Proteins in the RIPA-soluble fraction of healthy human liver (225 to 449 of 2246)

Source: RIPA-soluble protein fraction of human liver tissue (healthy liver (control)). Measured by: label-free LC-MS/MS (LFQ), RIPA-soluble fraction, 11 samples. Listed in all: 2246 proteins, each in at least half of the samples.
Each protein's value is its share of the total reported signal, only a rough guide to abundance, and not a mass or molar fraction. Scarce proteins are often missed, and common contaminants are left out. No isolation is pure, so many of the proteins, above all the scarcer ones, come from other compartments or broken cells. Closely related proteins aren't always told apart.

Rank	Gene	Accession	Amount (%)
225	CFL1	P23528	0.079
226	PDIA6	Q15084	0.079
227	HADH	Q16836	0.079
228	TPM2	P07951	0.079
229	NNT	Q13423	0.078
230	UGDH	O60701	0.078
231	MTHFD1	P11586	0.078
232	TPM1	P09493	0.078
233	NME1	P15531	0.078
234	AIFM1	O95831	0.076
235	ESD	P10768	0.076
236	MTCH2	Q9Y6C9	0.075
237	PYGL	P06737	0.075
238	RPL10A	P62906	0.075
239	AHCY	P23526	0.075
240	SLC25A13	Q9UJS0	0.074
241	NME2	P22392	0.073
242	CYP2C8	P10632	0.073
243	PHB2	Q99623	0.073
244	ANXA2/ANXA2P2	P07355	0.072
245	ABHD14B	Q96IU4	0.072
246	ASL	P04424	0.072
247	SERPINA1	P01009	0.072
248	FH	P07954	0.072
249	SLC25A12	O75746	0.071
250	ADH5	P11766	0.071
251	CA1	P00915	0.071
252	MPO	P05164	0.071
253	HMGCL	P35914	0.071
254	ATP5F1D	P30049	0.069
255	MAT1A	Q00266	0.069
256	S100A8	P05109	0.068
257	YWHAZ	P63104	0.068
258	TPM4	P67936	0.067
259	PGRMC1	O00264	0.067
260	ALDH9A1	P49189	0.067
261	EEF2	P13639	0.067
262	ALDH1L1	O75891	0.067
263	MTTP	P55157	0.067
264	ALDOA	P04075	0.067
265	GPD1	P21695	0.067
266	P0DOX2	P0DOX2	0.066
267	LAP3	P28838	0.066
268	KHK	P50053	0.065
269	PHGDH	O43175	0.063
270	YWHAB	P31946	0.063
271	GSTZ1	O43708	0.062
272	UGT2B15	P54855	0.062
273	ACTN4	O43707	0.062
274	PSMA5	P28066	0.061
275	GLYAT	Q6IB77	0.061
276	FMO5	P49326	0.061
277	RPL22	P35268	0.061
278	BDH1	Q02338	0.061
279	MAOA	P21397	0.061
280	MAOB	P27338	0.06
281	YWHAG	P61981	0.06
282	C3	P01024	0.059
283	RPN1	P04843	0.059
284	FLNB	O75369	0.059
285	FGG	P02679	0.059
286	CTSZ	Q9UBR2	0.059
287	SLC27A5	Q9Y2P5	0.059
288	TKT	P29401	0.059
289	UGT2B17	O75795	0.058
290	RPL14	P50914	0.058
291	AK2	P54819	0.058
292	SCP2	P22307	0.057
293	MT-CO2	P00403	0.057
294	GPI	P06744	0.057
295	ETFDH	Q16134	0.057
296	MIF	P14174	0.057
297	ACADM	P11310	0.056
298	GSTK1	Q9Y2Q3	0.056
299	IVD	P26440	0.056
300	HNMT	P50135	0.055
301	ASPDH	A6ND91	0.055
302	MTARC2	Q969Z3	0.054
303	ECI2	O75521	0.054
304	DPYS	Q14117	0.054
305	ACADS	P16219	0.054
306	RPS18	P62269	0.054
307	BAAT	Q14032	0.053
308	REEP6	Q96HR9	0.053
309	PHB1	P35232	0.053
310	ACO2	Q99798	0.053
311	RRBP1	Q9P2E9	0.053
312	RACK1	P63244	0.053
313	RPS3	P23396	0.052
314	CES2	O00748	0.052
315	HSD11B1	P28845	0.051
316	CANX	P27824	0.051
317	SUCLG1	P53597	0.051
318	ALAD	P13716	0.051
319	CYP2C19	P33261	0.051
320	PRKCSH	P14314	0.05
321	CYP2E1	P05181	0.05
322	CRYL1	Q9Y2S2	0.05
323	ACACA	Q13085	0.05
324	MTARC1	Q5VT66	0.05
325	HIBADH	P31937	0.05
326	ALDH7A1	P49419	0.05
327	RDX	P35241	0.05
328	AKR7A3	O95154	0.05
329	RPS3A	P61247	0.049
330	ALDH8A1	Q9H2A2	0.049
331	RPSA	P08865	0.049
332	TALDO1	P37837	0.049
333	CYP4A11	Q02928	0.049
334	SDHB	P21912	0.049
335	ECI1	P42126	0.049
336	NPM1	P06748	0.049
337	RPL31	P62899	0.048
338	SHMT2	P34897	0.048
339	ORM1	P02763	0.048
340	CYP2C18	P33260	0.047
341	COX6B1	P14854	0.047
342	GLUL	P15104	0.047
343	CTH	P32929	0.047
344	PON3	Q15166	0.047
345	GNMT	Q14749	0.047
346	ACOT1	Q86TX2	0.047
347	SULT1A1/SULT1A2	P50225	0.046
348	ACOT13	Q9NPJ3	0.046
349	ACO1	P21399	0.046
350	TUBA1C	Q9BQE3	0.046
351	ATP5ME	P56385	0.046
352	PBLD	P30039	0.046
353	ALDH5A1	P51649	0.046
354	QPRT	Q15274	0.046
355	EEF1D	P29692	0.046
356	YWHAQ	P27348	0.046
357	TPP1	O14773	0.046
358	GATD3	P0DPI2	0.046
359	ANXA5	P08758	0.045
360	TUBA1A/TUBA3D/TUBA3C/…	Q71U36	0.045
361	MYL6	P60660	0.045
362	ACADVL	P49748	0.045
363	LMAN1	P49257	0.045
364	SUCLG2	Q96I99	0.045
365	SLC25A1	P53007	0.045
366	KRT7	P08729	0.045
367	AK3	Q9UIJ7	0.045
368	DHRS1	Q96LJ7	0.045
369	UGT1A4	P22310	0.045
370	APCS	P02743	0.045
371	HINT1	P49773	0.044
372	CGNL1	Q0VF96	0.044
373	TUBA1B	P68363	0.044
374	HAGH	Q16775	0.044
375	APOH	P02749	0.044
376	APMAP	Q9HDC9	0.044
377	RPN2	P04844	0.044
378	SEC14L2	O76054	0.044
379	DLD	P09622	0.044
380	EIF3A	Q14152	0.043
381	MYDGF	Q969H8	0.043
382	PECR	Q9BY49	0.043
383	MSN	P26038	0.043
384	RPL12	P30050	0.043
385	HSD17B10	Q99714	0.043
386	UGT2B10/UGT2B28	P36537	0.043
387	PGD	P52209	0.043
388	CYP4F2	P78329	0.042
389	S100A9	P06702	0.042
390	EFTUD2	Q15029	0.042
391	GLDC	P23378	0.042
392	GC	P02774	0.041
393	CYP4F3	Q08477	0.041
394	EPHX2	P34913	0.041
395	RPS25	P62851	0.041
396	CDC42	P60953	0.041
397	COX5B	P10606	0.041
398	RPS20	P60866	0.041
399	SFN	P31947	0.041
400	NIPSNAP1	Q9BPW8	0.04
401	HIBCH	Q6NVY1	0.04
402	YWHAH	Q04917	0.04
403	AKR1D1	P51857	0.04
404	TXNDC5	Q8NBS9	0.04
405	QDPR	P09417	0.04
406	RAN	P62826	0.04
407	HMGB1/HMGB1P1	P09429	0.04
408	ATP5PD	O75947	0.04
409	SULT2A1	Q06520	0.04
410	ATP5PO	P48047	0.04
411	SPTAN1	Q13813	0.04
412	APOE	P02649	0.039
413	HPX	P02790	0.039
414	RPS2	P15880	0.039
415	EIF5A/EIF5A2/EIF5AL1	P63241	0.039
416	RPS7	P62081	0.039
417	ERP29	P30040	0.039
418	PC	P11498	0.039
419	POR	P16435	0.039
420	ARHGDIA	P52565	0.039
421	HSDL2	Q6YN16	0.039
422	COX5A	P20674	0.039
423	ATP5F1C	P36542	0.039
424	GBE1	Q04446	0.039
425	SLC25A20	O43772	0.039
426	PNPO	Q9NVS9	0.038
427	PCBP1	Q15365	0.038
428	RBP4	P02753	0.038
429	VDAC2	P45880	0.038
430	RAP1A	P62834	0.038
431	FDPS	P14324	0.037
432	RPL7A	P62424	0.037
433	TGM2	P21980	0.037
434	NADK2	Q4G0N4	0.037
435	NCL	P19338	0.037
436	RAP1B/RAP1BL	P61224	0.037
437	GPT	P24298	0.037
438	ENTPD5	O75356	0.037
439	TMT1B	Q6UX53	0.037
440	ORM2	P19652	0.036
441	PSAT1	Q9Y617	0.036
442	SLC2A2	P11168	0.036
443	PLS3	P13797	0.036
444	UQCRFS1/UQCRFS1P1	P47985	0.036
445	IGLC7	A0M8Q6	0.036
446	ACTN1	P12814	0.036
447	CNDP2	Q96KP4	0.036
448	HAAO	P46952	0.036
449	AP3B1	O00203	0.035